# CDase (Neutral ceramidase), Drosophila melanogaster

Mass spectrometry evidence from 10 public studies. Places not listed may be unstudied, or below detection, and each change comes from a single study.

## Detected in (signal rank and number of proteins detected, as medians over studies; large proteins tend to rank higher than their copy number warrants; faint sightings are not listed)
  midgut | no. 830 of 1900 (2 studies, 360 to 1300)
  head | no. 1800 of 5300 (3 studies, 1500 to 2100)
  larva | no. 2600 of 5100 (2 studies, 2100 to 3100)
  prepupa | no. 3700 of 6900 (1 study)
  S2R+ cells | no. 3000 of 4200 (1 study)

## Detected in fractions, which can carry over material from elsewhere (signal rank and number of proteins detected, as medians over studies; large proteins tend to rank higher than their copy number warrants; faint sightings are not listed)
  S2 cells, lipid droplets | no. 450 of 4100 (1 study)

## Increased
  heterozygous dilp1 mutation vs mtDNA mutator alone — whole third instar Drosophila melanogaster larvae — 2x (n=4)

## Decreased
  P. entomophila infection (6 h) vs uninfected — dissected guts of adult male Drosophila melanogaster — 3.3x (n=5)
  P. entomophila infection (16 h) vs uninfected — dissected guts of adult male Drosophila melanogaster — 7.5x (n=5)
  P. entomophila infection (16 h) vs uninfected — dissected guts of adult female Drosophila melanogaster — 10x (n=5)